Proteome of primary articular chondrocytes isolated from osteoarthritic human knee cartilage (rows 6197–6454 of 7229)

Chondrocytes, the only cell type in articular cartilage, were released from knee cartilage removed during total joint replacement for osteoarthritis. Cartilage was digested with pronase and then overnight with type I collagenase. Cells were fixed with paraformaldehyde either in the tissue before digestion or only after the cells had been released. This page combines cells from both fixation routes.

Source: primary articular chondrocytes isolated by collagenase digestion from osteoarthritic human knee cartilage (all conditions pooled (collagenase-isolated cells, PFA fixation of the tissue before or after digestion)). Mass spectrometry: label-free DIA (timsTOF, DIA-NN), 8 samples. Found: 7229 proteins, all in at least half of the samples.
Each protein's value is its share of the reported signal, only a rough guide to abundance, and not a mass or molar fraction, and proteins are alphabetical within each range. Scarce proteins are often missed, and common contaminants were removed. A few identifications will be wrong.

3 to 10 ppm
symbol	accession	protein
ABHD11	Q8NFV4	sn-1-specific diacylglycerol lipase ABHD11
ABL2	P42684	Tyrosine-protein kinase ABL2
ACCS	Q96QU6	1-aminocyclopropane-1-carboxylate synthase-like protein 1
ACD	Q96AP0	Adrenocortical dysplasia protein homolog
ADCY3	O60266	Adenylate cyclase type 3
AFF4	Q9UHB7	AF4/FMR2 family member 4
AGPAT3	Q9NRZ7	1-acyl-sn-glycerol-3-phosphate acyltransferase gamma
AHDC1	Q5TGY3	Transcription factor Gibbin
AIRIM	Q9NX04	AFG2-interacting ribosome maturation factor
AKAP7	Q9P0M2	A-kinase anchor protein 7 isoform gamma
AKIP1	Q9NQ31	A-kinase-interacting protein 1
ALDH4A1	P30038	Delta-1-pyrroline-5-carboxylate dehydrogenase, mitochondrial
ANGPTL4	Q9BY76	Angiopoietin-related protein 4
ANGPTL5	Q86XS5	Angiopoietin-related protein 5
ANKRD44	Q8N8A2	Serine/threonine-protein phosphatase 6 regulatory ankyrin repeat subunit B
ANKRD49	Q8WVL7	Ankyrin repeat domain-containing protein 49
ANKS6	Q68DC2	Ankyrin repeat and SAM domain-containing protein 6
ANOS1	P23352	Anosmin-1
AP4E1	Q9UPM8	AP-4 complex subunit epsilon-1
AP4S1	Q9Y587	AP-4 complex subunit sigma-1
APBB1IP	Q7Z5R6	Amyloid beta A4 precursor protein-binding family B member 1-interacting protein
APOBEC3F	Q8IUX4	DNA dC->dU-editing enzyme APOBEC-3F
ARHGEF37	A1IGU5	Rho guanine nucleotide exchange factor 37
ARL4D	P49703	ADP-ribosylation factor-like protein 4D
ARL6IP1	Q15041	ADP-ribosylation factor-like protein 6-interacting protein 1
ARRDC1	Q8N5I2	Arrestin domain-containing protein 1
ASAP1	Q9ULH1	Arf-GAP with SH3 domain, ANK repeat and PH domain-containing protein 1
ASRGL1	Q7L266	Isoaspartyl peptidase/L-asparaginase
ATF2	P15336	Cyclic AMP-dependent transcription factor ATF-2
ATF6	P18850	Cyclic AMP-dependent transcription factor ATF-6 alpha
ATG16L1	Q676U5	Autophagy-related protein 16-1
ATXN1L	P0C7T5	Ataxin-1-like
AUTS2	Q8WXX7	Autism susceptibility gene 2 protein
BAG4	O95429	BAG family molecular chaperone regulator 4
BASP1	P80723	Brain acid soluble protein 1
BCAR1	P56945	Breast cancer anti-estrogen resistance protein 1
BMP2K	Q9NSY1	BMP-2-inducible protein kinase
BRAT1	Q6PJG6	Integrator complex assembly factor BRAT1
BRD1	O95696	Bromodomain-containing protein 1
BRMS1L	Q5PSV4	Breast cancer metastasis-suppressor 1-like protein
BRPF1	P55201	Peregrin
C1orf43	Q9BWL3	Protein C1orf43
C5orf22	Q49AR2	UPF0489 protein C5orf22
C9orf72	Q96LT7	Guanine nucleotide exchange factor C9orf72
CAMKK2	Q96RR4	Calcium/calmodulin-dependent protein kinase kinase 2
CARNMT1	Q8N4J0	Carnosine N-methyltransferase
CBLL1	Q75N03	E3 ubiquitin-protein ligase Hakai
CC2D2A	Q9P2K1	Coiled-coil and C2 domain-containing protein 2A
CCDC149	Q6ZUS6	Coiled-coil domain-containing protein 149
CCT6B	Q92526	T-complex protein 1 subunit zeta-2
CDK19	Q9BWU1	Cyclin-dependent kinase 19
CDK2AP1	O14519	Cyclin-dependent kinase 2-associated protein 1
CEP112	Q8N8E3	Centrosomal protein of 112 kDa
CERS1	P27544	Ceramide synthase 1
CERS5	Q8N5B7	Ceramide synthase 5
CHST10	O43529	Carbohydrate sulfotransferase 10
CHST11	Q9NPF2	Carbohydrate sulfotransferase 11
CLCN4	P51793	H(+)/Cl(-) exchange transporter 4
CLK3	P49761	Dual specificity protein kinase CLK3
CLN5	O75503	Bis(monoacylglycero)phosphate synthase CLN5
CNEP1R1	Q8N9A8	Nuclear envelope phosphatase-regulatory subunit 1
COL14A1	Q05707	Collagen alpha-1(XIV) chain
COX16	Q9P0S2	Cytochrome c oxidase assembly protein COX16 homolog, mitochondrial
CPSF4	O95639	Cleavage and polyadenylation specificity factor subunit 4
CREBRF	Q8IUR6	CREB3 regulatory factor
CTDSP2	O14595	Carboxy-terminal domain RNA polymerase II polypeptide A small phosphatase 2
CTSK	P43235	Cathepsin K
CXorf38	Q8TB03	Uncharacterized protein CXorf38
DAAM1	Q9Y4D1	Disheveled-associated activator of morphogenesis 1
DCAF11	Q8TEB1	DDB1- and CUL4-associated factor 11
DCHS1	Q96JQ0	Protocadherin-16
DCUN1D3	Q8IWE4	DCN1-like protein 3
DDX10	Q13206	Probable ATP-dependent RNA helicase DDX10
DENND1A	Q8TEH3	DENN domain-containing protein 1A
DENND3	A2RUS2	DENN domain-containing protein 3
DHX37	Q8IY37	Probable ATP-dependent RNA helicase DHX37
DOP1A	Q5JWR5	Protein DOP1A
DPY19L4	Q7Z388	Probable C-mannosyltransferase DPY19L4
DXO	O77932	Decapping and exoribonuclease protein
EEF1AKMT2	Q5JPI9	EEF1A lysine methyltransferase 2
EFEMP2	O95967	EGF-containing fibulin-like extracellular matrix protein 2
EHMT1	Q9H9B1	Histone-lysine N-methyltransferase EHMT1
ELAC1	Q9H777	Zinc phosphodiesterase ELAC protein 1
ELL	P55199	RNA polymerase II elongation factor ELL
ELL2	O00472	RNA polymerase II elongation factor ELL2
EPC1	Q9H2F5	Enhancer of polycomb homolog 1
EPC2	Q52LR7	Enhancer of polycomb homolog 2
EPG5	Q9HCE0	Ectopic P granules protein 5 homolog
ESF1	Q9H501	ESF1 homolog
ESS2	Q96DF8	Splicing factor ESS-2 homolog
EVL	Q9UI08	Ena/VASP-like protein
FAM20C	Q8IXL6	Extracellular serine/threonine protein kinase FAM20C
FBH1	Q8NFZ0	F-box DNA helicase 1
FBXW11	Q9UKB1	F-box/WD repeat-containing protein 11
FNIP2	Q9P278	Folliculin-interacting protein 2
FOSL1	P15407	Fos-related antigen 1
FOXC2	Q99958	Forkhead box protein C2
FRS2	Q8WU20	Fibroblast growth factor receptor substrate 2
FURIN	P09958	Furin
GARRE1	O15063	Granule associated Rac and RHOG effector protein 1
GCNT1	Q02742	Beta-1,3-galactosyl-O-glycosyl-glycoprotein beta-1,6-N-acetylglucosaminyltransferase
GDE1	Q9NZC3	Glycerophosphodiester phosphodiesterase 1
GDPGP1	Q6ZNW5	GDP-D-glucose phosphorylase 1
GFOD2	Q3B7J2	Glucose-fructose oxidoreductase domain-containing protein 2
GGA2	Q9UJY4	ADP-ribosylation factor-binding protein GGA2
GIPC1	O14908	PDZ domain-containing protein GIPC1
GLB1L2	Q8IW92	Beta-galactosidase-1-like protein 2
GLIPR1	P48060	Glioma pathogenesis-related protein 1
GMEB1	Q9Y692	Glucocorticoid modulatory element-binding protein 1
GMFG	O60234	Glia maturation factor gamma
GPATCH11	Q8N954	G patch domain-containing protein 11
GPCPD1	Q9NPB8	Glycerophosphocholine phosphodiesterase GPCPD1
GPR108	Q9NPR9	Protein GPR108
GRAMD1A	Q96CP6	Protein Aster-A
GRK6	P43250	G protein-coupled receptor kinase 6
GTF2H1	P32780	General transcription factor IIH subunit 1
HAUS5	O94927	HAUS augmin-like complex subunit 5
HAUS6	Q7Z4H7	HAUS augmin-like complex subunit 6
HDAC5	Q9UQL6	Histone deacetylase 5
HEATR3	Q7Z4Q2	HEAT repeat-containing protein 3
HLA-H	P01893	Putative HLA class I histocompatibility antigen, alpha chain H
HMGXB4	Q9UGU5	HMG domain-containing protein 4
HOGA1	Q86XE5	4-hydroxy-2-oxoglutarate aldolase, mitochondrial
IFRD2	Q12894	Interferon-related developmental regulator 2
IGFBP3	P17936	Insulin-like growth factor-binding protein 3
IGFBP6	P24592	Insulin-like growth factor-binding protein 6
IRF4	Q15306	Interferon regulatory factor 4
ITPK1	Q13572	Inositol-tetrakisphosphate 1-kinase
JADE2	Q9NQC1	E3 ubiquitin-protein ligase Jade-2
KBTBD6	Q86V97	Kelch repeat and BTB domain-containing protein 6
KCTD7	Q96MP8	BTB/POZ domain-containing protein KCTD7
KDM5A	P29375	Lysine-specific demethylase 5A
KDM7A	Q6ZMT4	Lysine-specific demethylase 7A
KDM8	Q8N371	Bifunctional peptidase and arginyl-hydroxylase JMJD5
KIAA1549	Q9HCM3	UPF0606 protein KIAA1549
KICS2	Q96MD2	KICSTOR subunit 2
KIFC3	Q9BVG8	Kinesin-like protein KIFC3
KLHL13	Q9P2N7	Kelch-like protein 13
KLHL29	Q96CT2	Kelch-like protein 29
KMT2C	Q8NEZ4	Histone-lysine N-methyltransferase 2C
KPTN	Q9Y664	KICSTOR complex protein kaptin
LARS2	Q15031	Leucine--tRNA ligase, mitochondrial
LATS1	O95835	Serine/threonine-protein kinase LATS1
LCMT2	O60294	tRNA wybutosine-synthesizing protein 4
LPCAT4	Q643R3	Lysophospholipid acyltransferase LPCAT4
LRCH4	O75427	Leucine-rich repeat and calponin homology domain-containing protein 4
LRIF1	Q5T3J3	Ligand-dependent nuclear receptor-interacting factor 1
LRMDA	Q9H2I8	Leucine-rich melanocyte differentiation-associated protein
MAP2K5	Q13163	Dual specificity mitogen-activated protein kinase kinase 5
MAP4K3	Q8IVH8	Mitogen-activated protein kinase kinase kinase kinase 3
MBD4	O95243	Methyl-CpG-binding domain protein 4
MBTPS2	O43462	Membrane-bound transcription factor site-2 protease
MCFD2	Q8NI22	Multiple coagulation factor deficiency protein 2
MED13L	Q71F56	Mediator of RNA polymerase II transcription subunit 13-like
MED27	Q6P2C8	Mediator of RNA polymerase II transcription subunit 27
MED6	O75586	Mediator of RNA polymerase II transcription subunit 6
MEGF6	O75095	Multiple epidermal growth factor-like domains protein 6
MEOX2	P50222	Homeobox protein MOX-2
MGAT5	Q09328	Alpha-1,6-mannosylglycoprotein 6-beta-N-acetylglucosaminyltransferase A
MGRN1	O60291	E3 ubiquitin-protein ligase MGRN1
MIF4GD	A9UHW6	MIF4G domain-containing protein
MMADHC	Q9H3L0	Cobalamin trafficking protein CblD
MNAT1	P51948	CDK-activating kinase assembly factor MAT1
MON1A	Q86VX9	Vacuolar fusion protein MON1 homolog A
MRPL9	Q9BYD2	Large ribosomal subunit protein bL9m
MRPS5	P82675	Small ribosomal subunit protein uS5m
MYO5C	Q9NQX4	Unconventional myosin-Vc
MYOZ3	Q8TDC0	Myozenin-3
NDUFA4	O00483	Cytochrome c oxidase subunit NDUFA4
NEPRO	Q6NW34	Nucleolus and neural progenitor protein
NME6	O75414	Nucleoside diphosphate kinase 6
NPRL2	Q8WTW4	GATOR1 complex protein NPRL2
NRBF2	Q96F24	Nuclear receptor-binding factor 2
PAPPA	Q13219	Pappalysin-1
PARP10	Q53GL7	Protein mono-ADP-ribosyltransferase PARP10
PBX2	P40425	Pre-B-cell leukemia transcription factor 2
PDE1B	Q01064	Dual specificity calcium/calmodulin-dependent 3',5'-cyclic nucleotide phosphodiesterase 1B
PELI1	Q96FA3	E3 ubiquitin-protein ligase pellino homolog 1
PFKFB2	O60825	6-phosphofructo-2-kinase/fructose-2,6-bisphosphatase 2
PLEKHM1	Q9Y4G2	Pleckstrin homology domain-containing family M member 1
PLPP7	Q8NBV4	Inactive phospholipid phosphatase 7
PMM1	Q92871	Phosphomannomutase 1
POLR1B	Q9H9Y6	DNA-directed RNA polymerase I subunit RPA2
POLR1G	O15446	DNA-directed RNA polymerase I subunit RPA34
POLR2D	O15514	DNA-directed RNA polymerase II subunit RPB4
POMP	Q9Y244	Proteasome maturation protein
POP4	O95707	Ribonuclease P protein subunit p29
POT1	Q9NUX5	Protection of telomeres protein 1
PPIL2	Q13356	RING-type E3 ubiquitin-protein ligase PPIL2
PRMT9	Q6P2P2	Protein arginine N-methyltransferase 9
PTPDC1	A2A3K4	Protein tyrosine phosphatase domain-containing protein 1
RAPGEF6	Q8TEU7	Rap guanine nucleotide exchange factor 6
REM1	O75628	GTP-binding protein REM 1
RHOBTB3	O94955	Rho-related BTB domain-containing protein 3
RIC1	Q4ADV7	Guanine nucleotide exchange factor subunit RIC1
RNF170	Q96K19	E3 ubiquitin-protein ligase RNF170
RNGTT	O60942	mRNA-capping enzyme
ROGDI	Q9GZN7	Protein rogdi homolog
RPF1	Q9H9Y2	Ribosome production factor 1
RPUSD2	Q8IZ73	Pseudouridylate synthase RPUSD2
RSBN1L	Q6PCB5	Lysine-specific demethylase RSBN1L
SCARF2	Q96GP6	Scavenger receptor class F member 2
SEPTIN4	O43236	Septin-4
SFSWAP	Q12872	Splicing factor, suppressor of white-apricot homolog
SIKE1	Q9BRV8	Suppressor of IKBKE 1
SIRT6	Q8N6T7	NAD-dependent protein deacylase sirtuin-6
SLC36A4	Q6YBV0	Neutral amino acid uniporter 4
SLC39A9	Q9NUM3	Zinc transporter ZIP9
SLC9A9	Q8IVB4	Sodium/hydrogen exchanger 9
SMARCC1	Q92922	SWI/SNF complex subunit SMARCC1
SMARCD1	Q96GM5	SWI/SNF-related matrix-associated actin-dependent regulator of chromatin subfamily D member 1
SMC5	Q8IY18	Structural maintenance of chromosomes protein 5
SMOX	Q9NWM0	Spermine oxidase
SNAP91	O60641	Clathrin coat assembly protein AP180
SOS2	Q07890	Son of sevenless homolog 2
SPG7	Q9UQ90	Mitochondrial inner membrane m-AAA protease component paraplegin
SPICE1	Q8N0Z3	Spindle and centriole-associated protein 1
ST3GAL4	Q11206	CMP-N-acetylneuraminate-beta-galactosamide-alpha-2,3-sialyltransferase 4
STK11	Q15831	Serine/threonine-protein kinase STK11
STRBP	Q96SI9	Spermatid perinuclear RNA-binding protein
SURF6	O75683	Surfeit locus protein 6
SUZ12	Q15022	Polycomb protein SUZ12
SYBU	Q9NX95	Syntabulin
SYNE2	Q8WXH0	Nesprin-2
TAB3	Q8N5C8	TGF-beta-activated kinase 1 and MAP3K7-binding protein 3
TAF2	Q6P1X5	Transcription initiation factor TFIID subunit 2
TAF4	O00268	Transcription initiation factor TFIID subunit 4
TAF6L	Q9Y6J9	TAF6-like RNA polymerase II p300/CBP-associated factor-associated factor 65 kDa subunit 6L
TAP2	Q03519	Antigen peptide transporter 2
TCF20	Q9UGU0	Transcription factor 20
TINAGL1	Q9GZM7	Tubulointerstitial nephritis antigen-like
TINF2	Q9BSI4	TERF1-interacting nuclear factor 2
TJP2	Q9UDY2	Tight junction protein 2
TLCD2	A6NGC4	TLC domain-containing protein 2
TLK2	Q86UE8	Serine/threonine-protein kinase tousled-like 2
TMEM259	Q4ZIN3	Membralin
TMEM59	Q9BXS4	Transmembrane protein 59
TMEM9B	Q9NQ34	Transmembrane protein 9B
TRMT10A	Q8TBZ6	tRNA methyltransferase 10 homolog A
TTC39B	Q5VTQ0	Tetratricopeptide repeat protein 39B
UBXN8	O00124	UBX domain-containing protein 8
UGCG	Q16739	Ceramide glucosyltransferase
UIMC1	Q96RL1	BRCA1-A complex subunit RAP80
UPRT	Q96BW1	Uracil phosphoribosyltransferase homolog
URB1	O60287	Nucleolar pre-ribosomal-associated protein 1
URB2	Q14146	Unhealthy ribosome biogenesis protein 2 homolog
USP34	Q70CQ2	Ubiquitin carboxyl-terminal hydrolase 34
VPS54	Q9P1Q0	Vacuolar protein sorting-associated protein 54
WDTC1	Q8N5D0	WD and tetratricopeptide repeats protein 1
WIPI1	Q5MNZ9	WD repeat domain phosphoinositide-interacting protein 1
WLS	Q5T9L3	Protein wntless homolog
WNK4	Q96J92	Serine/threonine-protein kinase WNK4
WNT8B	Q93098	Protein Wnt-8b
WWP2	O00308	NEDD4-like E3 ubiquitin-protein ligase WWP2
ZBTB45	Q96K62	Zinc finger and BTB domain-containing protein 45
ZDHHC20	Q5W0Z9	Palmitoyltransferase ZDHHC20
ZER1	Q7Z7L7	Protein zer-1 homolog
ZMYM4	Q5VZL5	Zinc finger MYM-type protein 4